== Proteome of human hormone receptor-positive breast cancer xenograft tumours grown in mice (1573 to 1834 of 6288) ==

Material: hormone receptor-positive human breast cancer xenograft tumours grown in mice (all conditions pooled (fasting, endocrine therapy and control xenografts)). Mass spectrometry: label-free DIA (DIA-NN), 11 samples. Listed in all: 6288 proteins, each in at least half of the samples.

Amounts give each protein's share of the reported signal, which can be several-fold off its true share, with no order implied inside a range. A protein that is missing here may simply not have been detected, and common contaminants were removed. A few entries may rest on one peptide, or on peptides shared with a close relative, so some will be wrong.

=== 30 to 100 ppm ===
- ABCF2 ATP-binding cassette sub-family F member 2 [Q9UG63]
- ABRACL Costars family protein ABRACL [Q9P1F3]
- ACSL3 Fatty acid CoA ligase Acsl3 [O95573]
- ADISSP Adipose-secreted signaling protein [Q9GZN8]
- ADPRS ADP-ribosylhydrolase ARH3 [Q9NX46]
- AGA N(4)-(beta-N-acetylglucosaminyl)-L-asparaginase [P20933]
- AHNAK2 Protein AHNAK2 [Q8IVF2]
- AKT1/AKT2 RAC-alpha serine/threonine-protein kinase [P31749]
- ALKBH4 Alpha-ketoglutarate-dependent dioxygenase alkB homolog 4 [Q9NXW9]
- AP1M1/AP1M2 AP-1 complex subunit mu-1 [Q9BXS5]
- ARHGAP12 Rho GTPase-activating protein 12 [Q8IWW6]
- ARMT1 Damage-control phosphatase ARMT1 [Q9H993]
- ARPC5L Actin-related protein 2/3 complex subunit 5-like protein [Q9BPX5]
- ASL Argininosuccinate lyase [P04424]
- ASPH Aspartyl/asparaginyl beta-hydroxylase [Q12797]
- ATP1B3 Sodium/potassium-transporting ATPase subunit beta-3 [P54709]
- ATP2B1/ATP2B4/ATP2B2 Plasma membrane calcium-transporting ATPase 1 [P20020]
- ATP4A Potassium-transporting ATPase alpha chain 1 [P20648]
- BACC1 BPTF-associated chromatin complex component 1 [Q8IXM2]
- BAX Apoptosis regulator BAX [Q07812]
- BCAT2 Branched-chain-amino-acid aminotransferase, mitochondrial [O15382]
- BDH1 D-beta-hydroxybutyrate dehydrogenase, mitochondrial [Q02338]
- BOLA1 BolA-like protein 1 [Q9Y3E2]
- BOP1 Ribosome biogenesis protein BOP1 [Q14137]
- BPNT1 3'(2'),5'-bisphosphate nucleotidase 1 [O95861]
- BUD23 18S rRNA (guanine-N(7))-methyltransferase [O43709]
- C1QBP Complement component 1 Q subcomponent-binding protein, mitochondrial [Q07021]
- CA12 Carbonic anhydrase 12 [O43570]
- CA3 Carbonic anhydrase 3 [P07451]
- CC2D1A Coiled-coil and C2 domain-containing protein 1A [Q6P1N0]
- CCDC124 Coiled-coil domain-containing protein 124 [Q96CT7]
- CCDC6 Coiled-coil domain-containing protein 6 [Q16204]
- CDK2AP1 Cyclin-dependent kinase 2-associated protein 1 [O14519]
- CDK5 Cyclin-dependent kinase 5 [Q00535]
- CFAP20 Cilia- and flagella-associated protein 20 [Q9Y6A4]
- CHMP1B Charged multivesicular body protein 1b [Q7LBR1]
- CLCC1 Chloride channel CLIC-like protein 1 [Q96S66]
- CLINT1 Clathrin interactor 1 [Q14677]
- CLPP ATP-dependent Clp protease proteolytic subunit, mitochondrial [Q16740]
- CMPK1 UMP-CMP kinase [P30085]
- CNN2 Calponin-2 [Q99439]
- CNP 2',3'-cyclic-nucleotide 3'-phosphodiesterase [P09543]
- COG5 Conserved oligomeric Golgi complex subunit 5 [Q9UP83]
- COL5A1 Collagen alpha-1(V) chain [P20908]
- COLGALT1 Procollagen galactosyltransferase 1 [Q8NBJ5]
- COPS3 COP9 signalosome complex subunit 3 [Q9UNS2]
- COPS5 COP9 signalosome complex subunit 5 [Q92905]
- COX17 Cytochrome c oxidase copper chaperone [Q14061]
- CPNE1 Copine-1 [Q99829]
- CPSF7 Cleavage and polyadenylation specificity factor subunit 7 [Q8N684]
- CREB1/ATF1 Cyclic AMP-responsive element-binding protein 1 [P16220]
- CSNK2A1 Casein kinase II subunit alpha [P68400]
- CT45A10/CT45A8/CT45A9/… Cancer/testis antigen family 45 member A10 [P0DMU9]
- CTNND1 Catenin delta-1 [O60716]
- DCN/BGN Decorin [P07585]
- DCPS m7GpppX diphosphatase [Q96C86]
- DCTN1 Dynactin subunit 1 [Q14203]
- DDAH1/DDAH2 N(G),N(G)-dimethylarginine dimethylaminohydrolase 1 [O94760]
- DDI2 Protein DDI1 homolog 2 [Q5TDH0]
- DDX42 ATP-dependent RNA helicase DDX42 [Q86XP3]
- DHRS7 Dehydrogenase/reductase SDR family member 7 [Q9Y394]
- DIABLO Diablo IAP-binding mitochondrial protein [Q9NR28]
- DNASE2 Deoxyribonuclease-2-alpha [O00115]
- DNMBP Dynamin-binding protein [Q6XZF7]
- DSG2 Desmoglein-2 [Q14126]
- DYNC1I2 Cytoplasmic dynein 1 intermediate chain 2 [Q13409]
- EDC4 Enhancer of mRNA-decapping protein 4 [Q6P2E9]
- EEF2K Eukaryotic elongation factor 2 kinase [O00418]
- EHD4 EH domain-containing protein 4 [Q9H223]
- EIF1 Eukaryotic translation initiation factor 1 [P41567]
- EIF3K Eukaryotic translation initiation factor 3 subunit K [Q9UBQ5]
- EIF4A2 Eukaryotic initiation factor 4A-II [Q14240]
- EMC7 Endoplasmic reticulum membrane protein complex subunit 7 [Q9NPA0]
- EMILIN1 EMILIN-1 [Q9Y6C2]
- EPS8L2 Epidermal growth factor receptor kinase substrate 8-like protein 2 [Q9H6S3]
- ESRP1 Epithelial splicing regulatory protein 1 [Q6NXG1]
- FAM98B Protein FAM98B [Q52LJ0]
- FARSA Phenylalanine--tRNA ligase alpha subunit [Q9Y285]
- FKBP10 Peptidyl-prolyl cis-trans isomerase FKBP10 [Q96AY3]
- FKBP5 Peptidyl-prolyl cis-trans isomerase FKBP5 [Q13451]
- FOXP1 Forkhead box protein P1 [Q9H334]
- GATAD2A Transcriptional repressor p66-alpha [Q86YP4]
- GATM Glycine amidinotransferase, mitochondrial [P50440]
- GET3 ATPase GET3 [O43681]
- GFM1 Elongation factor G, mitochondrial [Q96RP9]
- GFPT2/GFPT1 Glutamine--fructose-6-phosphate aminotransferase [isomerizing] 2 [O94808]
- GIPC1 PDZ domain-containing protein GIPC1 [O14908]
- GNL1 Guanine nucleotide-binding protein-like 1 [P36915]
- GNS N-acetylglucosamine-6-sulfatase [P15586]
- GOLGA5 Golgin subfamily A member 5 [Q8TBA6]
- GPS1 COP9 signalosome complex subunit 1 [Q13098]
- GUSB Beta-glucuronidase [P08236]
- HEBP1 Heme-binding protein 1 [Q9NRV9]
- HID1 Protein HID1 [Q8IV36]
- HINT2 Adenosine 5'-monophosphoramidase HINT2 [Q9BX68]
- HOOK2 Protein Hook homolog 2 [Q96ED9]
- HSD3B7 3 beta-hydroxysteroid dehydrogenase type 7 [Q9H2F3]
- HTATIP2 Protein HTATIP2 [Q9BUP3]
- HUWE1 E3 ubiquitin-protein ligase HUWE1 [Q7Z6Z7]
- IARS2 Isoleucine--tRNA ligase, mitochondrial [Q9NSE4]
- IDH3B Isocitrate dehydrogenase [NAD] subunit beta, mitochondrial [O43837]
- IGFBP5 Insulin-like growth factor-binding protein 5 [P24593]
- IMUP Immortalization up-regulated protein [Q9GZP8]
- KGD4 Alpha-ketoglutarate dehydrogenase component 4 [P82909]
- LAMTOR2 Ragulator complex protein LAMTOR2 [Q9Y2Q5]
- LAMTOR5 Ragulator complex protein LAMTOR5 [O43504]
- LARP1 La-related protein 1 [Q6PKG0]
- LLPH Protein LLP homolog [Q9BRT6]
- LONP1 Lon protease homolog, mitochondrial [P36776]
- LRBA Lipopolysaccharide-responsive and beige-like anchor protein [P50851]
- LSM3 U6 snRNA-associated Sm-like protein LSm3 [P62310]
- LSR Lipolysis-stimulated lipoprotein receptor [Q86X29]
- LUC7L3 Luc7-like protein 3 [O95232]
- MAPT Microtubule-associated protein tau [P10636]
- MBP Myelin basic protein [P02686]
- MCCC1 Methylcrotonoyl-CoA carboxylase subunit alpha, mitochondrial [Q96RQ3]
- ME1 NADP-dependent malic enzyme [P48163]
- MESD LRP chaperone MESD [Q14696]
- MIPEP Mitochondrial intermediate peptidase [Q99797]
- MLYCD Malonyl-CoA decarboxylase, mitochondrial [O95822]
- MOB1B/MOB1A MOB kinase activator 1B [Q7L9L4]
- MPG DNA-3-methyladenine glycosylase [P29372]
- MRPL11 Large ribosomal subunit protein uL11m [Q9Y3B7]
- MRPS15 Small ribosomal subunit protein uS15m [P82914]
- MRPS16 Small ribosomal subunit protein bS16m [Q9Y3D3]
- MRPS22 Small ribosomal subunit protein mS22 [P82650]
- MRPS28 Small ribosomal subunit protein bS1m [Q9Y2Q9]
- MRPS34 Small ribosomal subunit protein mS34 [P82930]
- MRTO4 mRNA turnover protein 4 homolog [Q9UKD2]
- MTCH2 Mitochondrial carrier homolog 2 [Q9Y6C9]
- MUC5B Mucin-5B [Q9HC84]
- MVP Major vault protein [Q14764]
- MYL11 Myosin regulatory light chain 11 [Q96A32]
- NAGA Alpha-N-acetylgalactosaminidase [P17050]
- NCKAP1 Nck-associated protein 1 [Q9Y2A7]
- NDUFA5 NADH dehydrogenase [ubiquinone] 1 alpha subcomplex subunit 5 [Q16718]
- NDUFA9 NADH dehydrogenase [ubiquinone] 1 alpha subcomplex subunit 9, mitochondrial [Q16795]
- NDUFB10 NADH dehydrogenase [ubiquinone] 1 beta subcomplex subunit 10 [O96000]
- NDUFS3 NADH dehydrogenase [ubiquinone] iron-sulfur protein 3, mitochondrial [O75489]
- NDUFS5 NADH dehydrogenase [ubiquinone] iron-sulfur protein 5 [O43920]
- NDUFS7 NADH dehydrogenase [ubiquinone] iron-sulfur protein 7, mitochondrial [O75251]
- NDUFV2 NADH dehydrogenase [ubiquinone] flavoprotein 2, mitochondrial [P19404]
- NME3 Nucleoside diphosphate kinase 3 [Q13232]
- NOP10 H/ACA ribonucleoprotein complex subunit 3 [Q9NPE3]
- NOP2 28S rRNA (cytosine(4447)-C(5))-methyltransferase [P46087]
- NPM3 Nucleoplasmin-3 [O75607]
- NSDHL Sterol-4-alpha-carboxylate 3-dehydrogenase, decarboxylating [Q15738]
- NUDCD1 NudC domain-containing protein 1 [Q96RS6]
- NUDT21 Cleavage and polyadenylation specificity factor subunit 5 [O43809]
- NUP93 Nuclear pore complex protein Nup93 [Q8N1F7]
- OAT Ornithine aminotransferase, mitochondrial [P04181]
- OCLN Occludin [Q16625]
- OGA Protein O-GlcNAcase [O60502]
- OTUB1 Ubiquitin thioesterase OTUB1 [Q96FW1]
- OTUD6B Deubiquitinase OTUD6B [Q8N6M0]
- PACSIN2 Protein kinase C and casein kinase substrate in neurons protein 2 [Q9UNF0]
- PC Pyruvate carboxylase, mitochondrial [P11498]
- PCBD2 Pterin-4-alpha-carbinolamine dehydratase 2 [Q9H0N5]
- PDCD10 Programmed cell death protein 10 [Q9BUL8]
- PDCD6 Programmed cell death protein 6 [O75340]
- PEX11B Peroxisomal membrane protein 11B [O96011]
- PGM1 Phosphoglucomutase-1 [P36871]
- PHF6 PHD finger protein 6 [Q8IWS0]
- PICALM Phosphatidylinositol-binding clathrin assembly protein [Q13492]
- PIP4K2A Phosphatidylinositol 5-phosphate 4-kinase type-2 alpha [P48426]
- PIP4K2C Phosphatidylinositol 5-phosphate 4-kinase type-2 gamma [Q8TBX8]
- PITPNB/PITPNA Phosphatidylinositol transfer protein beta isoform [P48739]
- PITRM1 Presequence protease, mitochondrial [Q5JRX3]
- PKP3 Plakophilin-3 [Q9Y446]
- PLCB3 1-phosphatidylinositol 4,5-bisphosphate phosphodiesterase beta-3 [Q01970]
- PLOD3 Multifunctional procollagen lysine hydroxylase and glycosyltransferase LH3 [O60568]
- PLP2 Proteolipid protein 2 [Q04941]
- PLS3/PLS1 Plastin-3 [P13797]
- POLR1D DNA-directed RNA polymerases I and III subunit RPAC2 [P0DPB6]
- POLR2B DNA-directed RNA polymerase II subunit RPB2 [P30876]
- POLR2C DNA-directed RNA polymerase II subunit RPB3 [P19387]
- PPID Peptidyl-prolyl cis-trans isomerase D [Q08752]
- PPP1R12A Protein phosphatase 1 regulatory subunit 12A [O14974]
- PRKAR2A cAMP-dependent protein kinase type II-alpha regulatory subunit [P13861]
- PRKRA Interferon-inducible double-stranded RNA-dependent protein kinase activator A [O75569]
- PRMT1 Protein arginine N-methyltransferase 1 [Q99873]
- PSMB3 Proteasome subunit beta type-3 [P49720]
- PSMD5 26S proteasome non-ATPase regulatory subunit 5 [Q16401]
- PSMF1 Proteasome inhibitor PI31 subunit [Q92530]
- PTPA Serine/threonine-protein phosphatase 2A activator [Q15257]
- PTPN11 Tyrosine-protein phosphatase non-receptor type 11 [Q06124]
- PUM1/PUM2 Pumilio homolog 1 [Q14671]
- PWP1 Periodic tryptophan protein 1 homolog [Q13610]
- QARS1 Glutamine--tRNA ligase [P47897]
- RAD21 Double-strand-break repair protein rad21 homolog [O60216]
- RAD50 DNA repair protein RAD50 [Q92878]
- RAVER1 Ribonucleoprotein PTB-binding 1 [Q8IY67]
- RBP1 Retinol-binding protein 1 [P09455]
- RCN1 Reticulocalbin-1 [Q15293]
- RCN2 Reticulocalbin-2 [Q14257]
- RELA Transcription factor p65 [Q04206]
- RFC4 Replication factor C subunit 4 [P35249]
- RMDN3 Regulator of microtubule dynamics protein 3 [Q96TC7]
- RO60 RNA-binding protein RO60 [P10155]
- RPA2 Replication protein A 32 kDa subunit [P15927]
- RRM2 Ribonucleoside-diphosphate reductase subunit M2 [P31350]
- RRS1 Ribosome biogenesis regulatory protein homolog [Q15050]
- RUFY1 RUN and FYVE domain-containing protein 1 [Q96T51]
- SCYL1 N-terminal kinase-like protein [Q96KG9]
- SEC23B Protein transport protein Sec23B [Q15437]
- SELENOH Selenoprotein H [Q8IZQ5]
- SEPTIN11 Septin-11 [Q9NVA2]
- SEPTIN4/SEPTIN7 Septin-4 [O43236]
- SEPTIN8 Septin-8 [Q92599]
- SERPINB6 Serpin B6 [P35237]
- SERPINC1 Antithrombin-III [P01008]
- SLC25A11 Mitochondrial 2-oxoglutarate/malate carrier protein [Q02978]
- SLC25A22 Mitochondrial glutamate carrier 1 [Q9H936]
- SLC7A5 Large neutral amino acids transporter small subunit 1 [Q01650]
- SLTM SAFB-like transcription modulator [Q9NWH9]
- SMARCD2 SWI/SNF-related matrix-associated actin-dependent regulator of chromatin subfamily D member 2 [Q92925]
- SMC4 Structural maintenance of chromosomes protein 4 [Q9NTJ3]
- SMN1 Survival motor neuron protein [Q16637]
- SMU1 WD40 repeat-containing protein SMU1 [Q2TAY7]
- SPCS3 Signal peptidase complex subunit 3 [P61009]
- SPINT2 Kunitz-type protease inhibitor 2 [O43291]
- SPTLC1 Serine palmitoyltransferase 1 [O15269]
- SQSTM1 Sequestosome-1 [Q13501]
- SRP54 Signal recognition particle subunit SRP54 [P61011]
- SSR3 Translocon-associated protein subunit gamma [Q9UNL2]
- STX17 Syntaxin-17 [P56962]
- STX7 Syntaxin-7 [O15400]
- TACSTD2 Tumor-associated calcium signal transducer 2 [P09758]
- TATDN1 Deoxyribonuclease TATDN1 [Q6P1N9]
- TBC1D9B TBC1 domain family member 9B [Q66K14]
- TBL2 Transducin beta-like protein 2 [Q9Y4P3]
- TF Serotransferrin [P02787]
- TIMM13 Mitochondrial import inner membrane translocase subunit Tim13 [Q9Y5L4]
- TNNI2 Troponin I, fast skeletal muscle [P48788]
- TOLLIP Toll-interacting protein [Q9H0E2]
- TUBB2A Tubulin beta-2A chain [Q13885]
- TWF2 Twinfilin-2 [Q6IBS0]
- TXNDC12 Thioredoxin domain-containing protein 12 [O95881]
- UBA52 Ubiquitin-ribosomal protein eL40 fusion protein [P62987]
- UBA6 Ubiquitin-like modifier-activating enzyme 6 [A0AVT1]
- UBAP2L Ubiquitin-associated protein 2-like [Q14157]
- UBQLN2 Ubiquilin-2 [Q9UHD9]
- UBR7 Putative E3 ubiquitin-protein ligase UBR7 [Q8N806]
- UCHL3 Ubiquitin carboxyl-terminal hydrolase isozyme L3 [P15374]
- UCHL5 Ubiquitin carboxyl-terminal hydrolase isozyme L5 [Q9Y5K5]
- UFL1 E3 UFM1-protein ligase 1 [O94874]
- UMPS Uridine 5'-monophosphate synthase [P11172]
- USO1 General vesicular transport factor p115 [O60763]
- USP8 Ubiquitin carboxyl-terminal hydrolase 8 [P40818]
- UTP3 Something about silencing protein 10 [Q9NQZ2]
- UVRAG UV radiation resistance-associated gene protein [Q9P2Y5]
- VARS1 Valine--tRNA ligase [P26640]
- VPS25 Vacuolar protein-sorting-associated protein 25 [Q9BRG1]
- VPS4A Vacuolar protein sorting-associated protein 4A [Q9UN37]
- WDR43 WD repeat-containing protein 43 [Q15061]
- WDR77 Methylosome protein WDR77 [Q9BQA1]
- XPO5 Exportin-5 [Q9HAV4]
- YAP1 Transcriptional coactivator YAP1 [P46937]
- YES1 Tyrosine-protein kinase Yes [P07947]
- YLPM1 YLP motif-containing protein 1 [P49750]
- YTHDF3/YTHDF1/YTHDF2 YTH domain-containing family protein 3 [Q7Z739]
- ZFPL1 Zinc finger protein-like 1 [O95159]